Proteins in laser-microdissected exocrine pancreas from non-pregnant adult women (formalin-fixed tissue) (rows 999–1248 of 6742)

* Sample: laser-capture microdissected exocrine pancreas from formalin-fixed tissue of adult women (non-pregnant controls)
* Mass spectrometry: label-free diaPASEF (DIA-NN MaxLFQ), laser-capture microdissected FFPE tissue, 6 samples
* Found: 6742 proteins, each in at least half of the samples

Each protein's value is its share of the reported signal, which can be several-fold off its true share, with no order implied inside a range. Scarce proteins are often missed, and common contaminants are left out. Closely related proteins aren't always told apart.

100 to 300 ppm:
* ABCE1, ATP-binding cassette sub-family E member 1
* ACAA1, 3-ketoacyl-CoA thiolase, peroxisomal
* ACAD9, Complex I assembly factor ACAD9, mitochondrial
* ACADS, Short-chain specific acyl-CoA dehydrogenase, mitochondrial
* ACOT2, Acyl-coenzyme A thioesterase 2, mitochondrial
* ACTA2, Actin, aortic smooth muscle
* ACTR1A, Alpha-centractin
* ADD1, Alpha-adducin
* ADK, Adenosine kinase
* ALDH1B1, Aldehyde dehydrogenase X, mitochondrial
* ALDH3A2, Aldehyde dehydrogenase family 3 member A2
* ALDH5A1, Succinate-semialdehyde dehydrogenase, mitochondrial
* ANP32A, Acidic leucine-rich nuclear phosphoprotein 32 family member A
* ANTXR2, Anthrax toxin receptor 2
* AP1S1, AP-1 complex subunit sigma-1A
* AP2M1, AP-2 complex subunit mu
* APEH, Acylamino-acid-releasing enzyme
* APOA1, Apolipoprotein A-I
* APPL1, DCC-interacting protein 13-alpha
* ARFIP1, Arfaptin-1
* ARPC1A, Actin-related protein 2/3 complex subunit 1A
* ARPC1B, Actin-related protein 2/3 complex subunit 1B
* ARSL, Arylsulfatase L
* ASAH1, Acid ceramidase
* ASNS, Asparagine synthetase [glutamine-hydrolyzing]
* ATAD3A, ATPase family AAA domain-containing protein 3A
* ATL3, Atlastin-3
* ATP6V1B2, V-type proton ATPase subunit B, brain isoform
* ATP6V1G1, V-type proton ATPase subunit G 1
* AUH, Methylglutaconyl-CoA hydratase, mitochondrial
* AZU1, Azurocidin
* BCAM, Basal cell adhesion molecule
* BCKDHA, 2-oxoisovalerate dehydrogenase subunit alpha, mitochondrial
* BLVRA, Biliverdin reductase A
* BUB3, Mitotic checkpoint protein BUB3
* C4B, Complement C4-B
* CARHSP1, Calcium-regulated heat-stable protein 1
* CAVIN2, Caveolae-associated protein 2
* CDV3, Protein CDV3 homolog
* CHCHD2P9/CHCHD2, Putative coiled-coil-helix-coiled-coil-helix domain-containing protein CHCHD2P9, mitochondrial
* CHDH, Choline dehydrogenase, mitochondrial
* CKB, Creatine kinase B-type
* CLIC4, Chloride intracellular channel protein 4
* CMAS, N-acylneuraminate cytidylyltransferase
* COQ8A, Atypical kinase COQ8A, mitochondrial
* CORO1A, Coronin-1A
* CRYL1, Lambda-crystallin homolog
* CSNK2A1, Casein kinase II subunit alpha
* CTBP1, C-terminal-binding protein 1
* CTH, Cystathionine gamma-lyase
* CYB5B, Cytochrome b5 type B
* CYB5R1, NADH-cytochrome b5 reductase 1
* CYP51A1, Lanosterol 14-alpha demethylase
* DAG1, Dystroglycan 1
* DBT, Lipoamide acyltransferase component of branched-chain alpha-keto acid dehydrogenase complex, mitochondrial
* DCPS, m7GpppX diphosphatase
* DDAH2, Putative hydrolase DDAH2
* DDB1, DNA damage-binding protein 1
* DERA, Deoxyribose-phosphate aldolase
* DHX15, ATP-dependent RNA helicase DHX15
* DHX29, ATP-dependent RNA helicase DHX29
* DLAT, Dihydrolipoyllysine-residue acetyltransferase component of pyruvate dehydrogenase complex, mitochondrial
* DMD, Dystrophin
* DMRT2, Doublesex- and mab-3-related transcription factor 2
* DPP3, Dipeptidyl peptidase 3
* DPT, Dermatopontin
* DRG1, Developmentally-regulated GTP-binding protein 1
* DYNLL1, Dynein light chain 1, cytoplasmic
* EDF1, Endothelial differentiation-related factor 1
* EEF1E1, Eukaryotic translation elongation factor 1 epsilon-1
* EHD2, EH domain-containing protein 2
* EI24, Etoposide-induced protein 2.4 homolog
* EIF2B1, Translation initiation factor eIF2B subunit alpha
* EIF3D, Eukaryotic translation initiation factor 3 subunit D
* EMILIN1, EMILIN-1
* EPHX2, Bifunctional epoxide hydrolase 2
* ERAP1, Endoplasmic reticulum aminopeptidase 1
* ESYT2, Extended synaptotagmin-2
* ETHE1, Persulfide dioxygenase ETHE1, mitochondrial
* FABP4, Fatty acid-binding protein, adipocyte
* FAH, Fumarylacetoacetase
* FAM120A, Constitutive coactivator of PPAR-gamma-like protein 1
* FBN1, Fibrillin-1
* FGG, Fibrinogen gamma chain
* FLII, Protein flightless-1 homolog
* FN1, Fibronectin
* FUS, RNA-binding protein FUS
* G3BP1, Ras GTPase-activating protein-binding protein 1
* GALM, Galactose mutarotase
* GAR1, H/ACA ribonucleoprotein complex subunit 1
* GART, Trifunctional purine biosynthetic protein adenosine-3
* GATD3, Glutamine amidotransferase-like class 1 domain-containing protein 3, mitochondrial
* GCA, Grancalcin
* GGT1, Glutathione hydrolase 1 proenzyme
* GIPC2, PDZ domain-containing protein GIPC2
* GMPS, GMP synthase [glutamine-hydrolyzing]
* GOLGA3, Golgin subfamily A member 3
* GSPT1, Eukaryotic peptide chain release factor GTP-binding subunit ERF3A
* GSS, Glutathione synthetase
* HAGH, Hydroxyacylglutathione hydrolase, mitochondrial
* HIBADH, 3-hydroxyisobutyrate dehydrogenase, mitochondrial
* HID1, Protein HID1
* HINT1, Adenosine 5'-monophosphoramidase HINT1
* HLA-A, HLA class I histocompatibility antigen, A alpha chain
* HM13, Signal peptide peptidase
* HNRNPDL, Heterogeneous nuclear ribonucleoprotein D-like
* HSD17B11, Estradiol 17-beta-dehydrogenase 11
* HSD17B4, Peroxisomal multifunctional enzyme type 2
* HSD17B8, (3R)-3-hydroxyacyl-CoA dehydrogenase
* HSDL2, Hydroxysteroid dehydrogenase-like protein 2
* IDE, Insulin-degrading enzyme
* IGFBP7, Insulin-like growth factor-binding protein 7
* IL18R1, Interleukin-18 receptor 1
* IMPA1, Inositol monophosphatase 1
* ISOC1, Isochorismatase domain-containing protein 1
* ISOC2, Isochorismatase domain-containing protein 2
* ITGB1, Integrin beta-1
* IVD, Isovaleryl-CoA dehydrogenase, mitochondrial
* KHDRBS1, KH domain-containing, RNA-binding, signal transduction-associated protein 1
* KIF5B, Kinesin-1 heavy chain
* LAMB2, Laminin subunit beta-2
* LAMC3, Laminin subunit gamma-3
* LAMTOR3, Ragulator complex protein LAMTOR3
* LBR, Delta(14)-sterol reductase LBR
* LGALS3BP, Galectin-3-binding protein
* LHPP, Phospholysine phosphohistidine inorganic pyrophosphate phosphatase
* LONP1, Lon protease homolog, mitochondrial
* LPCAT3, Lysophospholipid acyltransferase 5
* LRG1, Leucine-rich alpha-2-glycoprotein
* LSM8, U6 snRNA-associated Sm-like protein LSm8
* LXN, Latexin
* MAP4, Microtubule-associated protein 4
* MARCKS, Myristoylated alanine-rich C-kinase substrate
* MAT1A, S-adenosylmethionine synthase isoform type-1
* MPO, Myeloperoxidase
* MPST, 3-mercaptopyruvate sulfurtransferase
* MTCH2, Mitochondrial carrier homolog 2
* MYH10, Myosin-10
* MYH14, Myosin-14
* NAP1L4, Nucleosome assembly protein 1-like 4
* NAPA, Alpha-soluble NSF attachment protein
* NCSTN, Nicastrin
* NDUFB10, NADH dehydrogenase [ubiquinone] 1 beta subcomplex subunit 10
* NDUFS2, NADH dehydrogenase [ubiquinone] iron-sulfur protein 2, mitochondrial
* NFIC, Nuclear factor 1 C-type
* NIT2, Omega-amidase NIT2
* NME3, Nucleoside diphosphate kinase 3
* NMT1, Glycylpeptide N-tetradecanoyltransferase 1
* NNT, NAD(P) transhydrogenase, mitochondrial
* NOP58, Nucleolar protein 58
* NRAS, GTPase NRas
* NUCKS1, Nuclear ubiquitous casein and cyclin-dependent kinase substrate 1
* NUP93, Nuclear pore complex protein Nup93
* OCIAD1, OCIA domain-containing protein 1
* OSTC, Oligosaccharyltransferase complex subunit OSTC
* PABPN1, Polyadenylate-binding protein 2
* PCNA, Proliferating cell nuclear antigen
* PDAP1, 28 kDa heat- and acid-stable phosphoprotein
* PDCD6, Programmed cell death protein 6
* PFN2, Profilin-2
* PGM2, Phosphopentomutase
* PITPNB, Phosphatidylinositol transfer protein beta isoform
* PLIN3, Perilipin-3
* PPIF, Peptidyl-prolyl cis-trans isomerase F, mitochondrial
* PRELP, Prolargin
* PRMT5, Protein arginine N-methyltransferase 5
* PRRC1, Protein PRRC1
* PRSS3P2, Putative trypsin-6
* PRTN3, Myeloblastin
* PSMB5, Proteasome subunit beta type-5
* PSMC1, 26S proteasome regulatory subunit 4
* PSMD1, 26S proteasome non-ATPase regulatory subunit 1
* PSMD2, 26S proteasome non-ATPase regulatory subunit 2
* PTGR3, Prostaglandin reductase 3
* PTMS, Parathymosin
* PTPA, Serine/threonine-protein phosphatase 2A activator
* PYCR1, Pyrroline-5-carboxylate reductase 1, mitochondrial
* PYM1, Partner of Y14 and mago
* RAB18, Ras-related protein Rab-18
* RABL6, Rab-like protein 6
* RALY, RNA-binding protein Raly
* RBM14, RNA-binding protein 14
* RCC1, Regulator of chromosome condensation
* RDH11, Retinol dehydrogenase 11
* RPE, Ribulose-phosphate 3-epimerase
* RPS17, Small ribosomal subunit protein eS17
* RSU1, Ras suppressor protein 1
* RTRAF, RNA transcription, translation and transport factor protein
* RUSF1, RUS family member 1
* RUVBL1, RuvB-like 1
* RUVBL2, RuvB-like 2
* S100A11, Protein S100-A11
* SAFB, Scaffold attachment factor B1
* SAR1B, Small COPII coat GTPase SAR1B
* SART3, Spliceosome associated factor 3, U4/U6 recycling protein
* SBDS, Ribosome maturation protein SBDS
* SCCPDH, Saccharopine dehydrogenase-like oxidoreductase
* SCRN1, Secernin-1
* SEC13, Protein SEC13 homolog
* SEC16A, Protein transport protein Sec16A
* SEC23IP, SEC23-interacting protein
* SEC24A, Protein transport protein Sec24A
* SEPTIN7, Septin-7
* SF1, Splicing factor 1
* SLC25A11, Mitochondrial 2-oxoglutarate/malate carrier protein
* SLC25A13, Electrogenic aspartate/glutamate antiporter SLC25A13, mitochondrial
* SLC25A6, ADP/ATP translocase 3
* SNRNP200, U5 small nuclear ribonucleoprotein 200 kDa helicase
* SNRPA1, U2 small nuclear ribonucleoprotein A'
* SNRPB2, U2 small nuclear ribonucleoprotein B''
* SNTB2, Beta-2-syntrophin
* SNX2, Sorting nexin-2
* SORD, Sorbitol dehydrogenase
* SQOR, Sulfide:quinone oxidoreductase, mitochondrial
* SRP9, Signal recognition particle 9 kDa protein
* SRSF10, Serine/arginine-rich splicing factor 10
* SSRP1, FACT complex subunit SSRP1
* STOM, Stomatin
* SUMO1, Small ubiquitin-related modifier 1
* TACSTD2, Tumor-associated calcium signal transducer 2
* TBCA, Tubulin-specific chaperone A
* THEM6, Protein THEM6
* TM9SF4, Transmembrane 9 superfamily member 4
* TMED2, Transmembrane emp24 domain-containing protein 2
* TMED4, Transmembrane emp24 domain-containing protein 4
* TMED6, Transmembrane emp24 domain-containing protein 6
* TMEM43, Transmembrane protein 43
* TMSB4X, Thymosin beta-4
* TMX1, Thioredoxin-related transmembrane protein 1
* TP53I3, Quinone oxidoreductase PIG3
* TPST2, Protein-tyrosine sulfotransferase 2
* TRA2A, Transformer-2 protein homolog alpha
* TRA2B, Transformer-2 protein homolog beta
* TRAPPC3, Trafficking protein particle complex subunit 3
* TTC38, Tetratricopeptide repeat protein 38
* TUBB3, Tubulin beta-3 chain
* U2SURP, U2 snRNP-associated SURP motif-containing protein
* UAP1, UDP-N-acetylhexosamine pyrophosphorylase
* UBE2L3, Ubiquitin-conjugating enzyme E2 L3
* UBE2M, NEDD8-conjugating enzyme Ubc12
* UBQLN1, Ubiquilin-1
* UQCR10, Cytochrome b-c1 complex subunit 9
* UQCRQ, Cytochrome b-c1 complex subunit 8
* USP14, Ubiquitin carboxyl-terminal hydrolase 14
* UTRN, Utrophin
* VAPB, Vesicle-associated membrane protein-associated protein B/C
* VPS25, Vacuolar protein-sorting-associated protein 25
* VPS36, Vacuolar protein-sorting-associated protein 36
* VTN, Vitronectin
* YKT6, Synaptobrevin homolog YKT6